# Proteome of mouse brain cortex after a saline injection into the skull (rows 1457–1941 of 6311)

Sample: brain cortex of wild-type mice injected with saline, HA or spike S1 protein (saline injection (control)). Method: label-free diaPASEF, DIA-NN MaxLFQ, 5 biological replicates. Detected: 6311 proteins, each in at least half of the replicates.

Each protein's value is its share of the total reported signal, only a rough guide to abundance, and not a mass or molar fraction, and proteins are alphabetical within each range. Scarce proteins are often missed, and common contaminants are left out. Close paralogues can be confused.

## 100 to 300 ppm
Lysophosphatidylserine lipase ABHD12 (Abhd12); Complex I assembly factor ACAD9, mitochondrial (Acad9); Adhesion G protein-coupled receptor B3 (Adgrb3); Arf-GAP with GTPase, ANK repeat and PH domain-containing protein 2 (Agap2); Acylglycerol kinase, mitochondrial (Agk); Adenylate kinase 2, mitochondrial (Ak2); Aldo-keto reductase family 1 member B1 (Akr1b1); Alkaline phosphatase, tissue-nonspecific isozyme (Alpl); Acidic leucine-rich nuclear phosphoprotein 32 family member E (Anp32e); AP-1 complex subunit gamma-1 (Ap1g1); AP-3 complex subunit beta-2 (Ap3b2); Rho guanine nucleotide exchange factor 6 (Arhgef6/Arhgef7); Acid ceramidase (Asah1); Ubiquitin-like-conjugating enzyme ATG3 (Atg3); Bcl-2-associated transcription factor 1 (Bclaf1); BolA-like protein 2 (Bola2); Serine/threonine-protein kinase BRSK2 (Brsk2); BSD domain-containing protein 1 (Bsdc1); Calcium/calmodulin-dependent protein kinase type 1D (Camk1d); Calpain-2 catalytic subunit (Capn2); Coiled-coil domain-containing protein 6 (Ccdc6); Hsp90 co-chaperone Cdc37 (Cdc37); Cadherin-10 (Cdh10); Cilia- and flagella-associated protein 410 (Cfap410).
Charged multivesicular body protein 6 (Chmp6); Cold-inducible RNA-binding protein (Cirbp); CDGSH iron-sulfur domain-containing protein 2 (Cisd2); Cytoskeleton-associated protein 5 (Ckap5); CB1 cannabinoid receptor-interacting protein 1 (Cnrip1); COMM domain-containing protein 3 (Commd3); COMM domain-containing protein 9 (Commd9); COP9 signalosome complex subunit 8 (Cops8); Copine-6 (Cpne6); Complement component receptor 1-like protein (Cr1l); Cystatin-C (Cst3); Dynactin subunit 3 (Dctn3); DnaJ homolog subfamily A member 3, mitochondrial (Dnaja3); D-aminoacyl-tRNA deacylase 1 (Dtd1); Eukaryotic initiation factor 4A-II (Eif4a2); Eukaryotic translation initiation factor 4 gamma 1 (Eif4g1); Eukaryotic translation initiation factor 5A-2 (Eif5a2); Mammalian ependymin-related protein 1 (Epdr1); Exocyst complex component 5 (Exoc5); Exocyst complex component 8 (Exoc8); Protein FAM234B (Fam234b); Flotillin-2 (Flot2); Formin-binding protein 1-like (Fnbp1l); Gamma-aminobutyric acid receptor-associated protein-like 2 (Gabarapl2).
Glutamate decarboxylase 1 (Gad1); Ganglioside-induced differentiation-associated protein 1 (Gdap1); FAD-linked sulfhydryl oxidase ALR (Gfer); Metabotropic glutamate receptor 5 (Grm5); Vigilin (Hdlbp); Heme oxygenase 2 (Hmox2); Heterochromatin protein 1-binding protein 3 (Hp1bp3); Immunoglobulin-binding protein 1 (Igbp1); IgLON family member 5 (Iglon5); Protein Red (Ik); BTB/POZ domain-containing protein KCTD16 (Kctd16); LIM domain only 7 (Lmo7); Mapk-regulated corepressor-interacting protein 1 (Mcrip1); Glutathione S-transferase 3, mitochondrial (Mgst3); MICOS complex subunit MIC13 (Micos13); Misshapen-like kinase 1 (Mink1); Muscular LMNA-interacting protein (Mlip); Asparagine--tRNA ligase, cytoplasmic (Nars1); BDNF/NT-3 growth factors receptor (Ntrk2); NT-3 growth factor receptor (Ntrk3); Ornithine aminotransferase, mitochondrial (Oat); OCIA domain-containing protein 2 (Ociad2); Prenylcysteine oxidase 1 (Pcyox1); Protein disulfide-isomerase A4 (Pdia4).
3-phosphoinositide-dependent protein kinase 1 (Pdpk1); ATP-dependent 6-phosphofructokinase, liver type (Pfkl); Glycerol-3-phosphate phosphatase (Pgp); Protein phosphatase 1 regulatory subunit 1B (Ppp1r1b); Serine/threonine-protein phosphatase 6 regulatory subunit 1 (Ppp6r1); PRA1 family protein 2 (Praf2); Peroxiredoxin-like 2A (Prxl2a); Pyrroline-5-carboxylate reductase 3 (Pycr3); Glycogen phosphorylase, muscle form (Pygm); Ras-related protein Rab-35 (Rab35); Ras-related protein Rab-5C (Rab5c); Ran GTPase-activating protein 1 (Rangap1); Rap1 GTPase-activating protein 1 (Rap1gap); RNA binding protein fox-1 homolog 1 (Rbfox1); Receptor expression-enhancing protein 5 (Reep5); Large ribosomal subunit protein uL15 (Rpl27a); Small ribosomal subunit protein uS4 (Rps9); Secretory carrier-associated membrane protein 5 (Scamp5); Protein transport protein Sec31A (Sec31a); SH3 domain-containing kinase-binding protein 1 (Sh3kbp1); Protein shisa-9 (Shisa9); Zinc transporter ZIP6 (Slc39a6); Structural maintenance of chromosomes flexible hinge domain-containing protein 1 (Smchd1); Small integral membrane protein 18 (Smim18).
Synaptosomal-associated protein 23 (Snap23); U1 small nuclear ribonucleoprotein 70 kDa (Snrnp70); SLIT-ROBO Rho GTPase-activating protein 2 (Srgap2); Syntaxin-7 (Stx7); Tubulin-specific chaperone cofactor E-like protein (Tbcel); Serotransferrin (Tf); Trimethylguanosine synthase (Tgs1); Transmembrane emp24 domain-containing protein 4 (Tmed4); Transmembrane protein 132B (Tmem132b); Ubiquitin-associated protein 2-like (Ubap2l); UBX domain-containing protein 6 (Ubxn6); Ubiquitin carboxyl-terminal hydrolase 9X (Usp9x); Vinculin (Vcl); Vacuolar protein sorting-associated protein VTA1 homolog (Vta1); Serine/threonine-protein kinase WNK2 (Wnk2).

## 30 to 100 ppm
Active breakpoint cluster region-related protein (Abr); Medium-chain specific acyl-CoA dehydrogenase, mitochondrial (Acadm); Aggrecan core protein (Acan); Acetyl-CoA acetyltransferase, cytosolic (Acat2); Acyl-CoA-binding domain-containing protein 6 (Acbd6); Cytoplasmic aconitate hydratase (Aco1); Alpha-actinin-2 (Actn2); Actin-related protein 3B (Actr3b); Acylphosphatase-1 (Acyp1); Adenylate cyclase type 9 (Adcy9); A-kinase anchor protein 12 (Akap12); Aldo-keto reductase family 1 member A1 (Akr1a1); 1,5-anhydro-D-fructose reductase (Akr1e2); Proline-rich AKT1 substrate 1 (Akt1s1); Aldehyde dehydrogenase X, mitochondrial (Aldh1b1); Mitochondrial 10-formyltetrahydrofolate dehydrogenase (Aldh1l2/Aldh1l1); AMP deaminase 2 (Ampd2); Aminopeptidase N (Anpep); Arf-GAP with Rho-GAP domain, ANK repeat and PH domain-containing protein 2 (Arap2).
ADP-ribosylation factor GTPase-activating protein 2 (Arfgap2); Rho GTPase-activating protein 1 (Arhgap1); Rho GTPase-activating protein 21 (Arhgap21); Rho GTPase-activating protein 23 (Arhgap23); Rho GTPase-activating protein 39 (Arhgap39); Rho GTPase-activating protein 44 (Arhgap44); Rho GDP-dissociation inhibitor 1 (Arhgdia); Armadillo repeat-containing protein 1 (Armc1); Actin-related protein 2/3 complex subunit 2 (Arpc2); cAMP-regulated phosphoprotein 21 (Arpp21); Caytaxin (Atcay); Potassium-transporting ATPase alpha chain 2 (Atp12a); Ataxin-10 (Atxn10); BRISC and BRCA1-A complex member 1 (Babam1); Branched-chain-amino-acid aminotransferase, cytosolic (Bcat1); Bcl-2-like protein 13 (Bcl2l13); BCL2/adenovirus E1B 19 kDa protein-interacting protein 3 (Bnip3); Serine hydrolase BPHL (Bphl); Serine/threonine-protein kinase B-raf (Braf).
BRI3-binding protein (Bri3bp); Carbonic anhydrase 4 (Ca4); Voltage-dependent calcium channel subunit alpha-2/delta-3 (Cacna2d3); Voltage-dependent L-type calcium channel subunit beta-4 (Cacnb4); Calmodulin-regulated spectrin-associated protein 1 (Camsap1); Cullin-associated NEDD8-dissociated protein 2 (Cand2); Calpain small subunit 1 (Capns1); Capping protein, Arp2/3 and myosin-I linker protein 2 (Carmil2); Chromobox protein homolog 3 (Cbx3); Chromobox protein homolog 5 (Cbx5); Coiled-coil and C2 domain-containing protein 1A (Cc2d1a); Cell cycle and apoptosis regulator protein 2 (Ccar2); CD2 antigen cytoplasmic tail-binding protein 2 (Cd2bp2); CD9 antigen (Cd9); Serine/threonine-protein kinase MRCK beta (Cdc42bpb); Cdc42 effector protein 1 (Cdc42ep1); Cyclin-dependent kinase 5 (Cdk5); CUGBP Elav-like family member 1 (Celf1); Centromere protein V (Cenpv).
Cofilin-2 (Cfl2); Neural cell adhesion molecule L1-like protein (Chl1); Charged multivesicular body protein 1a (Chmp1a); Charged multivesicular body protein 3 (Chmp3); Cytosolic iron-sulfur assembly component 2B (Ciao2b); CLIP-associating protein 2 (Clasp2); Methylosome subunit pICln (Clns1a); Cytosolic non-specific dipeptidase (Cndp2); Contactin-associated protein-like 2 (Cntnap2); Cytochrome c oxidase assembly factor 3 homolog, mitochondrial (Coa3); Coatomer subunit alpha (Copa); COP9 signalosome complex subunit 2 (Cops2); COP9 signalosome complex subunit 6 (Cops6); Carboxypeptidase D (Cpd); Exportin-2 (Cse1l); CUE domain-containing protein 2 (Cuedc2); Protein CutA (Cuta); CXXC motif containing zinc binding protein (Czib); DAZ-associated protein 1 (Dazap1).
DNA damage-binding protein 1 (Ddb1); Spliceosome RNA helicase Ddx39b (Ddx39b); Density-regulated protein (Denr); RNA helicase (Dhx16); Disco-interacting protein 2 homolog B (Dip2b); Protein dpy-30 homolog (Dpy30); Dystrobrevin alpha (Dtna); tRNA-dihydrouridine(47) synthase [NAD(P)(+)]-like (Dus3l); Cytoplasmic dynein 1 light intermediate chain 2 (Dync1li2); Dynein light chain 1, cytoplasmic (Dynll1/Dynll2); Protein EFR3 homolog B (Efr3b); EH domain-binding protein 1 (Ehbp1); Eukaryotic translation initiation factor 2 subunit 2 (Eif2s2); Eukaryotic translation initiation factor 3 subunit C (Eif3c); Eukaryotic translation initiation factor 3 subunit J-A (Eif3j1/Eif3j2); Eukaryotic translation initiation factor 3 subunit M (Eif3m); ELAV-like protein 2 (Elavl2/Elavl3/Elavl4); Protein phosphatase 1 regulatory subunit 29 (Elfn2); Ectonucleotide pyrophosphatase/phosphodiesterase family member 5 (Enpp5).
EPM2A-interacting protein 1 (Epm2aip1); Bifunctional glutamate/proline--tRNA ligase (Eprs1); ELKS/Rab6-interacting/CAST family member 1 (Erc1); Electron transfer flavoprotein-ubiquinone oxidoreductase, mitochondrial (Etfdh); Exocyst complex component 3 (Exoc3); Exocyst complex component 6B (Exoc6b); Exocyst complex component 7 (Exoc7); FAS-associated factor 2 (Faf2); Oxaloacetate tautomerase FAHD1, mitochondrial (Fahd1); Protein FAM177A1 (Fam177a1); Protein FAM3C (Fam3c); Fatty acid synthase (Fasn); Ferrochelatase, mitochondrial (Fech); DOMON domain-containing protein FRRS1L (Frrs1l); Fibronectin type III and SPRY domain-containing protein 1 (Fsd1); Ferritin light chain 1 (Ftl1); Alpha-ketoglutarate-dependent dioxygenase FTO (Fto); RNA-binding protein FXR1 (Fxr1); Gamma-aminobutyric acid receptor-associated protein-like 1 (Gabarapl1).
Gamma-aminobutyric acid receptor subunit alpha-1 (Gabra1); Cyclin-G-associated kinase (Gak); Trifunctional purine biosynthetic protein adenosine-3 (Gart); Glutamine amidotransferase-like class 1 domain-containing protein 1 (Gatd1); Lysophospholipase D GDPD1 (Gdpd1); ADP-ribosylation factor-binding protein GGA1 (Gga1); ADP-ribosylation factor-binding protein GGA3 (Gga3); Golgi apparatus protein 1 (Glg1); Glycolipid transfer protein (Gltp); Guanine nucleotide-binding protein subunit alpha-13 (Gna13); Guanine nucleotide-binding protein G(i) subunit alpha-2 (Gnai2); Glypican-4 (Gpc4); G-protein coupled receptor 37-like 1 (Gpr37l1); Glutathione peroxidase 1 (Gpx1); Phospholipid hydroperoxide glutathione peroxidase GPX4 (Gpx4); Glyoxylate reductase/hydroxypyruvate reductase (Grhpr); Metabotropic glutamate receptor 7 (Grm7); Glutathione S-transferase A4 (Gsta4); Glutathione S-transferase Mu 5 (Gstm5).
Hydroxyacyl-coenzyme A dehydrogenase, mitochondrial (Hadh); Hyaluronan and proteoglycan link protein 4 (Hapln4); HCLS1-associated protein X-1 (Hax1); Hepatic and glial cell adhesion molecule (Hepacam); Adenosine 5'-monophosphoramidase HINT2 (Hint2); Huntingtin-interacting protein 1-related protein (Hip1r); Heterogeneous nuclear ribonucleoprotein R (Hnrnpr); Intraflagellar transport protein 22 homolog (Ift22); Immunoglobulin-like domain-containing receptor 2 (Ildr2); Inositol polyphosphate-4-phosphatase type I A (Inpp4a); Importin-5 (Ipo5); IQ motif and SEC7 domain-containing protein 3 (Iqsec3); T-cell immunomodulatory protein (Itfg1); Inter-alpha-trypsin inhibitor heavy chain H5 (Itih5); Intersectin-1 (Itsn1); Junctional adhesion molecule C (Jam3); Junctional cadherin 5-associated protein (Jcad); Katanin p60 ATPase-containing subunit A-like 1 (Katnal1); E3 ubiquitin-protein ligase KCMF1 (Kcmf1).
Voltage-gated potassium channel KCNC2 (Kcnc2); Uncharacterized protein KIAA1671 (Kiaa1671); Kinesin heavy chain isoform 5A (Kif5a); Lysosome-associated membrane glycoprotein 2 (Lamp2); Glutathione S-transferase LANCL1 (Lancl1); Leucine carboxyl methyltransferase 1 (Lcmt1); LIM and calponin homology domains-containing protein 1 (Limch1); Vesicular integral-membrane protein VIP36 (Lman2); Lysophospholipid acyltransferase LPCAT4 (Lpcat4); Protein LSM14 homolog A (Lsm14a); U6 snRNA-associated Sm-like protein LSm3 (Lsm3); Luc7-like protein 3 (Luc7l3); Acyl-protein thioesterase 1 (Lypla1); Leucine zipper putative tumor suppressor 1 (Lzts1); Macoilin (Maco1); Membrane-associated guanylate kinase, WW and PDZ domain-containing protein 2 (Magi2); Dual specificity mitogen-activated protein kinase kinase 4 (Map2k4); C-Jun-amino-terminal kinase-interacting protein 3 (Mapk8ip3); Microtubule-associated protein RP/EB family member 1 (Mapre1).
Serine/threonine-protein kinase MARK2 (Mark2); Muscleblind-like protein 2 (Mbnl2); Calcium uniporter protein, mitochondrial (Mcu); Multiple epidermal growth factor-like domains protein 9 (Megf9); LRP chaperone MESD (Mesd); Melanoma inhibitory activity protein 2 (Mia2); Large ribosomal subunit protein bL17m (Mrpl17); Large ribosomal subunit protein mL62 (Mrpl58); Small ribosomal subunit protein mS31 (Mrps31); Small ribosomal subunit protein bS6m (Mrps6); Myocardin-related transcription factor B (Mrtfb); C-1-tetrahydrofolate synthase, cytoplasmic (Mthfd1); Metaxin-2 (Mtx2); Myosin light chain 4 (Myl4); Myosin regulatory light polypeptide 9 (Myl9); Neurobeachin (Nbea); NCK-interacting protein with SH3 domain (Nckipsd); NADH dehydrogenase [ubiquinone] 1 beta subcomplex subunit 11, mitochondrial (Ndufb11); N-terminal EF-hand calcium-binding protein 1 (Necab1).
E3 ubiquitin-protein ligase NEDD4 (Nedd4); E3 ubiquitin-protein ligase NEDD4-like (Nedd4l); Ubiquitin-like protein NEDD8 (Nedd8); Neudesin (Nenf); Cysteine desulfurase (Nfs1); NHS-like protein 1 (Nhsl1); Nidogen-1 (Nid1); NmrA-like family domain-containing protein 1 (Nmral1); Non-POU domain-containing octamer-binding protein (Nono); Nucleolar protein 16 (Nop16); RNA-binding protein Nova-2 (Nova2); Nuclear ubiquitous casein and cyclin-dependent kinase substrate 1 (Nucks1); Nuclear mitotic apparatus protein 1 (Numa1); Nuclear pore glycoprotein p62 (Nup62); Noelin-2 (Olfm2); Opalin (Opalin); Oxysterol-binding protein-related protein 8 (Osbpl8); Serine/threonine-protein kinase OSR1 (Oxsr1); Polyadenylate-binding protein 2 (Pabpn1).
Protein kinase C and casein kinase substrate in neurons protein 2 (Pacsin2); Platelet-activating factor acetylhydrolase IB subunit alpha1 (Pafah1b3); Polyadenylate-binding protein-interacting protein 1 (Paip1); PALM2-AKAP2 fusion protein (Pakap); Pre-B-cell leukemia transcription factor-interacting protein 1 (Pbxip1); Propionyl-CoA carboxylase beta chain, mitochondrial (Pccb); Protocadherin 7 (Pcdh7); Protocadherin 9 (Pcdh9); Protocadherin gamma-A4 (Pcdhga4); Dual specificity calcium/calmodulin-dependent 3',5'-cyclic nucleotide phosphodiesterase 1A (Pde1a); 3',5'-cyclic-AMP phosphodiesterase 4D (Pde4d); PDZ and LIM domain protein 5 (Pdlim5); Peroxisomal biogenesis factor 19 (Pex19); Profilin-1 (Pfn1); PiggyBac transposable element-derived protein 5 (Pgbd5); 6-phosphogluconolactonase (Pgls); Glucose 1,6-bisphosphate synthase (Pgm2l1); Phosphoglucomutase-like protein 5 (Pgm5); PHD finger-like domain-containing protein 5A (Phf5a).
Phytanoyl-CoA hydroxylase-interacting protein-like (Phyhipl); Phosphatidylinositol 4-kinase alpha (Pi4ka); Phosphatidylinositol 5-phosphate 4-kinase type-2 beta (Pip4k2b); Phosphatidylinositol transfer protein alpha isoform (Pitpna); Plakophilin-4 (Pkp4); Putative phospholipase B-like 2 (Plbd2); Pyridoxal phosphate homeostasis protein (Plpbp); Plastin-3 (Pls3); Phosphomannomutase 2 (Pmm2); Protein phosphatase 1B (Ppm1b); Serine/threonine-protein phosphatase PP1-beta catalytic subunit (Ppp1cb); Protein phosphatase 1 regulatory subunit 1A (Ppp1r1a); Protein phosphatase 1 regulatory subunit 21 (Ppp1r21); Serine/threonine-protein phosphatase 2A catalytic subunit alpha isoform (Ppp2ca); Serine/threonine-protein phosphatase 6 regulatory subunit 2 (Ppp6r2); Prolargin (Prelp); Prickle-like protein 2 (Prickle2); Pre-mRNA-processing factor 19 (Prpf19); Ribose-phosphate pyrophosphokinase 2 (Prps2).
Proteasome subunit alpha type-1 (Psma1); Proteasome subunit alpha type-2 (Psma2); Proteasome subunit alpha type-4 (Psma4); Proteasome subunit beta type-2 (Psmb2); 26S proteasome non-ATPase regulatory subunit 11 (Psmd11); 26S proteasome non-ATPase regulatory subunit 6 (Psmd6); Prostaglandin E synthase 2 (Ptges2); Serine/threonine-protein phosphatase 2A activator (Ptpa); Receptor-type tyrosine-protein phosphatase alpha (Ptpra); Receptor-type tyrosine-protein phosphatase delta (Ptprd); Receptor-type tyrosine-protein phosphatase N2 (Ptprn2); Small membrane A-kinase anchor protein (Q9CPS8); Glutamine--tRNA ligase (Qars1); Rab11 family-interacting protein 2 (Rab11fip2); Ras-related protein Rab-12 (Rab12); Ras-related protein Rab-18 (Rab18); Ras-related protein Rab-23 (Rab23); Ras-related protein Rab-6A (Rab6a); Rab-like protein 6 (Rabl6).
Rap1 GTPase-activating protein 2 (Rap1gap2); Rap guanine nucleotide exchange factor (GEF) 6 (Rapgef6); Ras association (RalGDS/AF-6) and pleckstrin homology domains 1 (Raph1); Ras-specific guanine nucleotide-releasing factor 1 (Rasgrf1); Histone-binding protein RBBP7 (Rbbp7); Splicing factor 45 (Rbm17); RNA-binding protein 25 (Rbm25); RNA-binding protein 39 (Rbm39); Retinol dehydrogenase 14 (Rdh14); RalBP1-associated Eps domain-containing protein 2 (Reps2); Regulator of G-protein signaling 12 (Rgs12); GTP-binding protein Rheb (Rheb); RIMS-binding protein 2 (Rimbp2); Regulating synaptic membrane exocytosis protein 2 (Rims2); Ribosomal oxygenase 1 (Riox1); E3 ubiquitin-protein ligase BRE1B (Rnf40); RNA-binding protein with serine-rich domain 1 (Rnps1); Large ribosomal subunit protein uL16 (Rpl10); Large ribosomal subunit protein eL18 (Rpl18).
Large ribosomal subunit protein uL29 (Rpl35); Large ribosomal subunit protein eL8 (Rpl7a); Large ribosomal subunit protein uL6 (Rpl9); Large ribosomal subunit protein uL10 (Rplp0); Dolichyl-diphosphooligosaccharide--protein glycosyltransferase subunit 2 (Rpn2); Small ribosomal subunit protein uS8 (Rps15a); Ribosome-binding protein 1 (Rrbp1); Reticulon-4 receptor-like 2 (Rtn4rl2); RUN domain-containing protein 3A (Rundc3a); RuvB-like 1 (Ruvbl1); RWD domain-containing protein 1 (Rwdd1); SAP domain-containing ribonucleoprotein (Sarnp); Secretogranin-3 (Scg3); Semaphorin-7A (Sema7a); Septin-2 (Septin2); Splicing factor 1 (Sf1); Splicing factor 3A subunit 3 (Sf3a3); Splicing factor 3B subunit 1 (Sf3b1); Sideroflexin-1 (Sfxn1).
SH3 domain-binding protein 1 (Sh3bp1); Endophilin-A3 (Sh3gl3); Serine/threonine-protein kinase SIK2 (Sik2); Vesicular glutamate transporter 2 (Slc17a6); Neutral amino acid transporter A (Slc1a4); Sodium/potassium/calcium exchanger 4 (Slc24a4); Mitochondrial adenyl nucleotide antiporter SLC25A23 (Slc25a23); Probable proton-coupled zinc antiporter SLC30A3 (Slc30a3); Zinc transporter ZIP12 (Slc39a12); Sodium- and chloride-dependent GABA transporter 1 (Slc6a1); SWI/SNF complex subunit SMARCC2 (Smarcc2); Synaptosomal-associated protein 29 (Snap29); U2 small nuclear ribonucleoprotein A' (Snrpa1); Small nuclear ribonucleoprotein Sm D2 (Snrpd2); Sortilin (Sort1); Protein spire homolog 1 (Spire1); Testican-2 (Spock2); Spermidine synthase (Srm); SRSF protein kinase 2 (Srpk2).
Serine/arginine repetitive matrix protein 2 (Srrm2); Serrate RNA effector molecule homolog (Srrt); Stromal interaction molecule 1 (Stim1); Serine/threonine-protein kinase 26 (Stk26/Stk24); Striatin-3 (Strn3); Activated RNA polymerase II transcriptional coactivator p15 (Sub1); SURP and G-patch domain-containing protein 2 (Sugp2); Small ubiquitin-related modifier 2 (Sumo2/Sumo3); TBC1 domain family member 17 (Tbc1d17); Teneurin-2 (Tenm2); Acyl-coenzyme A thioesterase THEM4 (Them4); Rho guanine nucleotide exchange factor TIAM2 (Tiam2); Mitochondrial import inner membrane translocase subunit Tim8 B (Timm8b); Tight junction protein 2 (Tjp2); Talin-1 (Tln1); Transmembrane 9 superfamily member 2 (Tm9sf2); Transmembrane protein 121B (Tmem121b); Lamina-associated polypeptide 2, isoforms alpha/zeta (Tmpo); Thioredoxin-related transmembrane protein 2 (Tmx2).
Mitochondrial import receptor subunit TOM34 (Tomm34); TP53-binding protein 1 (Tp53bp1); Tripeptidyl-peptidase 1 (Tpp1); Nucleoprotein TPR (Tpr); E3 ubiquitin-protein ligase TRIM32 (Trim32); Multifunctional methyltransferase subunit TRM112-like protein (Trmt112); CCA tRNA nucleotidyltransferase 1, mitochondrial (Trnt1); Transient receptor potential cation channel subfamily V member 2 (Trpv2); Tetratricopeptide repeat protein 4 (Ttc4); Tetratricopeptide repeat protein 7B (Ttc7b); Tubulin gamma-1 chain (Tubg1/Tubg2); Thioredoxin, mitochondrial (Txn2); Thioredoxin domain-containing protein 5 (Txndc5); SUMO-activating enzyme subunit 2 (Uba2); UBX domain-containing protein 2B (Ubxn2b); Ubiquitin-fold modifier 1 (Ufm1); Protein unc-13 homolog A (Unc13a); Regulator of nonsense transcripts 1 (Upf1); Ubiquitin carboxyl-terminal hydrolase 15 (Usp15).
Vesicle-associated membrane protein 1 (Vamp1); Vesicle-associated membrane protein 4 (Vamp4); Deubiquitinating protein VCPIP1 (Vcpip1); Spermatogenesis-defective protein 39 homolog (Vipas39); Vacuolar protein sorting-associated protein 51 homolog (Vps51); WD repeat-containing protein 47 (Wdr47); Wolframin (Wfs1); Tyrosine--tRNA ligase, cytoplasmic (Yars1); YjeF N-terminal domain-containing protein 3 (Yjefn3); SCAN domain containing 3 (Zbed5); Zinc finger CCCH type-containing 7B (Zc3h7b); Zinc finger matrin-type protein 2 (Zmat2); Outer kinetochore KNL1 complex subunit ZWINT (Zwint).